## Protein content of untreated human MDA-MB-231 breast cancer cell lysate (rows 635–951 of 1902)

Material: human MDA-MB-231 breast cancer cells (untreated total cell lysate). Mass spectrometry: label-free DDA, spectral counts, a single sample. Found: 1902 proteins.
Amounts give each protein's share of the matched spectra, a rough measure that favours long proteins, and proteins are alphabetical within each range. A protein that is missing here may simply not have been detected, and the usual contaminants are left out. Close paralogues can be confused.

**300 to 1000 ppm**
ACAA2 (3-ketoacyl-CoA thiolase, mitochondrial); ACOT7 (Cytosolic acyl coenzyme A thioester hydrolase); ACTA1 (Actin, alpha skeletal muscle); ACTL6A (Actin-like protein 6A); ACTR2 (Actin-related protein 2); ADAR (Double-stranded RNA-specific adenosine deaminase); ADSS2 (Adenylosuccinate synthetase isozyme 2); AIFM1 (Apoptosis-inducing factor 1, mitochondrial); AIMP2 (Aminoacyl tRNA synthase complex-interacting multifunctional protein 2); AK1 (Adenylate kinase isoenzyme 1); AKR1C3 (Aldo-keto reductase family 1 member C3); ALCAM (CD166 antigen); ALDH2 (Aldehyde dehydrogenase, mitochondrial); ALYREF (THO complex subunit 4); ANXA4 (Annexin A4); AP1G1 (AP-1 complex subunit gamma-1); AP3D1 (AP-3 complex subunit delta-1); API5 (Apoptosis inhibitor 5); APRT (Adenine phosphoribosyltransferase); ARHGAP1 (Rho GTPase-activating protein 1); ARHGDIA (Rho GDP-dissociation inhibitor 1); ARHGDIB (Rho GDP-dissociation inhibitor 2).
ARHGEF1 (Rho guanine nucleotide exchange factor 1); ARPC1B (Actin-related protein 2/3 complex subunit 1B); ATP5PO (ATP synthase peripheral stalk subunit OSCP, mitochondrial); ATP6V1A (V-type proton ATPase catalytic subunit A); ATXN10 (Ataxin-10); BAG6 (Large proline-rich protein BAG6); BCAP31 (B-cell receptor-associated protein 31); BUB3 (Mitotic checkpoint protein BUB3); C1QBP (Complement component 1 Q subcomponent-binding protein, mitochondrial); CAPN1 (Calpain-1 catalytic subunit); CAPRIN1 (Caprin-1); CD44 (CD44 antigen); CDC5L (Cell division cycle 5-like protein); CDCP1 (CUB domain-containing protein 1); CMPK1 (UMP-CMP kinase); CNN3 (Calponin-3); CNP (2',3'-cyclic-nucleotide 3'-phosphodiesterase); COLGALT1 (Procollagen galactosyltransferase 1); COPE (Coatomer subunit epsilon); COPG2 (Coatomer subunit gamma-2); COPS2 (COP9 signalosome complex subunit 2); COPS3 (COP9 signalosome complex subunit 3).
COPS4 (COP9 signalosome complex subunit 4); CPSF7 (Cleavage and polyadenylation specificity factor subunit 7); CRK (Adapter molecule crk); CSDE1 (Cold shock domain-containing protein E1); CSTF1 (Cleavage stimulation factor subunit 1); CSTF2 (Cleavage stimulation factor subunit 2); CTPS1 (CTP synthase 1); CYB5R3 (NADH-cytochrome b5 reductase 3); CYCS (Cytochrome c); DBN1 (Drebrin); DDX6 (Probable ATP-dependent RNA helicase DDX6); DLAT (Dihydrolipoyllysine-residue acetyltransferase component of pyruvate dehydrogenase complex, mitochondrial); DNAJA2 (DnaJ homolog subfamily A member 2); DNAJB1 (DnaJ homolog subfamily B member 1); DNMBP (Dynamin-binding protein); DUT (Deoxyuridine 5'-triphosphate nucleotidohydrolase, mitochondrial); DYNC1LI1 (Cytoplasmic dynein 1 light intermediate chain 1); EDC4 (Enhancer of mRNA-decapping protein 4); EFHD2 (EF-hand domain-containing protein D2); EIF3G (Eukaryotic translation initiation factor 3 subunit G); EIF4B (Eukaryotic translation initiation factor 4B); EPB41L2 (Band 4.1-like protein 2).
EPS8L2 (Epidermal growth factor receptor kinase substrate 8-like protein 2); ERAP1 (Endoplasmic reticulum aminopeptidase 1); ERLIN1 (Erlin-1); ETFA (Electron transfer flavoprotein subunit alpha, mitochondrial); ETFB (Electron transfer flavoprotein subunit beta); FAF2 (FAS-associated factor 2); FAM114A1 (Protein NOXP20); FARSA (Phenylalanine--tRNA ligase alpha subunit); FBL (rRNA 2'-O-methyltransferase fibrillarin); FERMT2 (Fermitin family homolog 2); FUBP3 (Far upstream element-binding protein 3); FXR1 (RNA-binding protein FXR1); GET3 (ATPase GET3); GIPC1 (PDZ domain-containing protein GIPC1); GLG1 (Golgi apparatus protein 1); GLRX3 (Glutaredoxin-3); GLS (Glutaminase kidney isoform, mitochondrial); GNAI2 (Guanine nucleotide-binding protein G(i) subunit alpha-2); GSPT1 (Eukaryotic peptide chain release factor GTP-binding subunit ERF3A); GSTO1 (Glutathione S-transferase omega-1); GTF2I (General transcription factor II-I); H1-0 (Histone H1.0).
HDAC1 (Histone deacetylase 1); HLA-B (HLA class I histocompatibility antigen, B alpha chain); HMGB3 (High mobility group protein B3); HNRNPA0 (Heterogeneous nuclear ribonucleoprotein A0); HPRT1 (Hypoxanthine-guanine phosphoribosyltransferase); HSPBP1 (Hsp70-binding protein 1); HSPE1 (10 kDa heat shock protein, mitochondrial); IDH3A (Isocitrate dehydrogenase [NAD] subunit alpha, mitochondrial); ILVBL (2-hydroxyacyl-CoA lyase 2); IPO11 (Importin-11); KHDRBS1 (KH domain-containing, RNA-binding, signal transduction-associated protein 1); KLC1 (Kinesin light chain 1); KPNA3 (Importin subunit alpha-4); LETM1 (Mitochondrial proton/calcium exchanger protein); LGALS3BP (Galectin-3-binding protein); LMAN1 (Protein ERGIC-53); LNPEP (Leucyl-cystinyl aminopeptidase); LONP1 (Lon protease homolog, mitochondrial); MACROH2A1 (Core histone macro-H2A.1); MAP1S (Microtubule-associated protein 1S); MAPK1 (Mitogen-activated protein kinase 1); MAT2B (Methionine adenosyltransferase 2 subunit beta).
MAVS (Mitochondrial antiviral-signaling protein); MCTS1 (Malignant T-cell-amplified sequence 1); MOGS (Mannosyl-oligosaccharide glucosidase); MYH10 (Myosin-10); NAP1L4 (Nucleosome assembly protein 1-like 4); NCAPG (Condensin complex subunit 3); NCAPH (Condensin complex subunit 2); NCEH1 (Neutral cholesterol ester hydrolase 1); NDRG1 (Protein NDRG1); NHERF1 (Na(+)/H(+) exchange regulatory cofactor NHE-RF1); NMT1 (Glycylpeptide N-tetradecanoyltransferase 1); NOLC1 (Nucleolar and coiled-body phosphoprotein 1); NPLOC4 (Nuclear protein localization protein 4 homolog); NSF (Vesicle-fusing ATPase); NUCB1 (Nucleobindin-1); NUDCD1 (NudC domain-containing protein 1); NUDT5 (ADP-sugar pyrophosphatase); OAT (Ornithine aminotransferase, mitochondrial); OGFR (Opioid growth factor receptor); OGT (UDP-N-acetylglucosamine--peptide N-acetylglucosaminyltransferase 110 kDa subunit); OLA1 (Obg-like ATPase 1); OPA1 (Dynamin-like GTPase OPA1, mitochondrial).
PACSIN2 (Protein kinase C and casein kinase substrate in neurons protein 2); PALM2AKAP2 (PALM2-AKAP2 fusion protein); PCMT1 (Protein-L-isoaspartate(D-aspartate) O-methyltransferase); PDE12 (2',5'-phosphodiesterase 12); PDHB (Pyruvate dehydrogenase E1 component subunit beta, mitochondrial); PFAS (Phosphoribosylformylglycinamidine synthase); PFDN5 (Prefoldin subunit 5); PFKL (ATP-dependent 6-phosphofructokinase, liver type); PGLS (6-phosphogluconolactonase); PGRMC1 (Membrane-associated progesterone receptor component 1); PHGDH (D-3-phosphoglycerate dehydrogenase); PLAA (Phospholipase A-2-activating protein); PLOD1 (Procollagen-lysine,2-oxoglutarate 5-dioxygenase 1); PNN (Pinin); PPM1G (Protein phosphatase 1G); PPP5C (Serine/threonine-protein phosphatase 5); PREP (Prolyl endopeptidase); PRKAR1A (cAMP-dependent protein kinase type I-alpha regulatory subunit); PRMT5 (Protein arginine N-methyltransferase 5); PRPF4 (U4/U6 small nuclear ribonucleoprotein Prp4); PRPS1 (Ribose-phosphate pyrophosphokinase 1); PRRC2C (Protein PRRC2C).
PSMA4 (Proteasome subunit alpha type-4); PSMB1 (Proteasome subunit beta type-1); PSMB2 (Proteasome subunit beta type-2); PSMB6 (Proteasome subunit beta type-6); PSMB8 (Proteasome subunit beta type-8); PSMD4 (26S proteasome non-ATPase regulatory subunit 4); PSMD8 (26S proteasome non-ATPase regulatory subunit 8); PSPC1 (Paraspeckle component 1); PTGES3 (Prostaglandin E synthase 3); PUF60 (Poly(U)-binding-splicing factor PUF60); RAB11B (Ras-related protein Rab-11B); RAB8A (Ras-related protein Rab-8A); RALY (RNA-binding protein Raly); RAN (GTP-binding nuclear protein Ran); RASA1 (Ras GTPase-activating protein 1); RAVER1 (Ribonucleoprotein PTB-binding 1); RBBP7 (Histone-binding protein RBBP7); RBM39 (RNA-binding protein 39); RCC1 (Regulator of chromosome condensation); RCC2 (Protein RCC2); RPL10A (Large ribosomal subunit protein uL1); RPL13 (Large ribosomal subunit protein eL13).
RPL13A (Large ribosomal subunit protein uL13); RPL23 (Large ribosomal subunit protein uL14); RPL24 (Large ribosomal subunit protein eL24); RPL27 (Large ribosomal subunit protein eL27); RPL27A (Large ribosomal subunit protein uL15); RPL9 (Large ribosomal subunit protein uL6); RPLP2 (Large ribosomal subunit protein P2); RPS13 (Small ribosomal subunit protein uS15); RPS15 (Small ribosomal subunit protein uS19); RPS19 (Small ribosomal subunit protein eS19); RPS23 (Small ribosomal subunit protein uS12); RPS24 (Small ribosomal subunit protein eS24); RPS6 (Small ribosomal subunit protein eS6); RTN4 (Reticulon-4); RTRAF (RNA transcription, translation and transport factor protein); S100A16 (Protein S100-A16); SART3 (Spliceosome associated factor 3, U4/U6 recycling protein); SCRN1 (Secernin-1); SEPTIN2 (Septin-2); SEPTIN7 (Septin-7); SFXN3 (Sideroflexin-3); SMARCA5 (SWI/SNF-related matrix-associated actin-dependent regulator of chromatin subfamily A member 5).
SNRPD2 (Small nuclear ribonucleoprotein Sm D2); SNW1 (SNW domain-containing protein 1); SPATS2L (SPATS2-like protein); SQSTM1 (Sequestosome-1); SRI (Sorcin); SRP54 (Signal recognition particle subunit SRP54); SRPK1 (SRSF protein kinase 1); SRPRA (Signal recognition particle receptor subunit alpha); SRSF6 (Serine/arginine-rich splicing factor 6); SRSF9 (Serine/arginine-rich splicing factor 9); SSB (Lupus La protein); STOML2 (Stomatin-like protein 2, mitochondrial); STRAP (Serine-threonine kinase receptor-associated protein); STT3B (Dolichyl-diphosphooligosaccharide--protein glycosyltransferase subunit STT3B); SUB1 (Activated RNA polymerase II transcriptional coactivator p15); SUCLG2 (Succinate--CoA ligase [GDP-forming] subunit beta, mitochondrial); SUGT1 (Protein SGT1 homolog); TALDO1 (Transaldolase); TBCA (Tubulin-specific chaperone A); THOP1 (Thimet oligopeptidase); THRAP3 (Thyroid hormone receptor-associated protein 3); TIMM44 (Mitochondrial import inner membrane translocase subunit TIM44).
TMOD3 (Tropomodulin-3); TOMM34 (Mitochondrial import receptor subunit TOM34); TOR1AIP1 (Torsin-1A-interacting protein 1); TPD52L2 (Tumor protein D54); TRA2B (Transformer-2 protein homolog beta); TRAP1 (Heat shock protein 75 kDa, mitochondrial); TTLL12 (Tubulin--tyrosine ligase-like protein 12); TUBB6 (Tubulin beta-6 chain); TWF2 (Twinfilin-2); TXNRD1 (Thioredoxin reductase 1, cytoplasmic); U2AF2 (Splicing factor U2AF 65 kDa subunit); UAP1 (UDP-N-acetylhexosamine pyrophosphorylase); UBA2 (SUMO-activating enzyme subunit 2); UBE2N (Ubiquitin-conjugating enzyme E2 N); UBQLN2 (Ubiquilin-2); UBR4 (E3 ubiquitin-protein ligase UBR4); UQCRC2 (Cytochrome b-c1 complex subunit 2, mitochondrial); UROD (Uroporphyrinogen decarboxylase); VAPA (Vesicle-associated membrane protein-associated protein A); VDAC2 (Non-selective voltage-gated ion channel VDAC2); XPNPEP1 (Xaa-Pro aminopeptidase 1); XPO7 (Exportin-7).
YWHAH (14-3-3 protein eta); ZC3HAV1 (Zinc finger CCCH-type antiviral protein 1); ZFR (Zinc finger RNA-binding protein); ZMPSTE24 (CAAX prenyl protease 1 homolog); ZYX (Zyxin).

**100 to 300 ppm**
BRIX1 (Ribosome biogenesis protein BRX1 homolog); CCDC47 (PAT complex subunit CCDC47); CDC42 (Cell division control protein 42 homolog); DDX19A (ATP-dependent RNA helicase DDX19A); DHX30 (ATP-dependent RNA helicase DHX30); DNAJB11 (DnaJ homolog subfamily B member 11); DYNC1LI2 (Cytoplasmic dynein 1 light intermediate chain 2); ECH1 (Delta(3,5)-Delta(2,4)-dienoyl-CoA isomerase, mitochondrial); EEF1E1 (Eukaryotic translation elongation factor 1 epsilon-1); EIF4A2 (Eukaryotic initiation factor 4A-II); EIF5 (Eukaryotic translation initiation factor 5); ELOB (Elongin-B); ETF1 (Eukaryotic peptide chain release factor subunit 1); FTSJ3 (pre-rRNA 2'-O-ribose RNA methyltransferase FTSJ3); GNAS (Guanine nucleotide-binding protein G(s) subunit alpha isoforms short); GNL3 (Guanine nucleotide-binding protein-like 3); GRB2 (Growth factor receptor-bound protein 2); GTPBP4 (GTP-binding protein 4); HAT1 (Histone acetyltransferase type B catalytic subunit); HEXB (Beta-hexosaminidase subunit beta); HEXIM1 (Protein HEXIM1); HM13 (Signal peptide peptidase); HSD17B11 (Estradiol 17-beta-dehydrogenase 11); HSD17B12 (Very-long-chain 3-oxoacyl-CoA reductase); IKBIP (Inhibitor of nuclear factor kappa-B kinase-interacting protein); LMAN2 (Vesicular integral-membrane protein VIP36).
MAPK14 (Mitogen-activated protein kinase 14); MBOAT7 (Membrane-bound acylglycerophosphatidylinositol O-acyltransferase MBOAT7); MLEC (Malectin); MPRIP (Myosin phosphatase Rho-interacting protein); MSH6 (DNA mismatch repair protein Msh6); MT-CO2 (Cytochrome c oxidase subunit 2); NAGK (N-acetyl-D-glucosamine kinase); NSFL1C (NSFL1 cofactor p47); NUP205 (Nuclear pore complex protein Nup205); OTUB1 (Ubiquitin thioesterase OTUB1); PGM2 (Phosphopentomutase); POLDIP3 (Polymerase delta-interacting protein 3); PPME1 (Protein phosphatase methylesterase 1); PRPF31 (U4/U6 small nuclear ribonucleoprotein Prp31); PSMB4 (Proteasome subunit beta type-4); PSME3 (Proteasome activator complex subunit 3); REXO2 (Oligoribonuclease, mitochondrial); RPL22 (Large ribosomal subunit protein eL22); RPS27 (Small ribosomal subunit protein eS27); RRP12 (RRP12-like protein); SAR1A (Small COPII coat GTPase SAR1A); SCCPDH (Saccharopine dehydrogenase-like oxidoreductase); SERPINB9 (Serpin B9); SH3GLB1 (Endophilin-B1); SKP1 (S-phase kinase-associated protein 1); SLC25A11 (Mitochondrial 2-oxoglutarate/malate carrier protein).
SLC25A13 (Electrogenic aspartate/glutamate antiporter SLC25A13, mitochondrial); SMARCC2 (SWI/SNF complex subunit SMARCC2); SNX1 (Sorting nexin-1); SRSF3 (Serine/arginine-rich splicing factor 3); TARDBP (TAR DNA-binding protein 43); TBCD (Tubulin-specific chaperone D); TJP2 (Tight junction protein 2); TMEM43 (Transmembrane protein 43); TMX1 (Thioredoxin-related transmembrane protein 1); TNS3 (Tensin-3); TRIP10 (Cdc42-interacting protein 4); TUBB3 (Tubulin beta-3 chain); U2AF1 (Splicing factor U2AF 35 kDa subunit); UBE2I (SUMO-conjugating enzyme UBC9); UBE2K (Ubiquitin-conjugating enzyme E2 K); UGP2 (UTP--glucose-1-phosphate uridylyltransferase); UNC45A (Protein unc-45 homolog A); VTA1 (Vacuolar protein sorting-associated protein VTA1 homolog).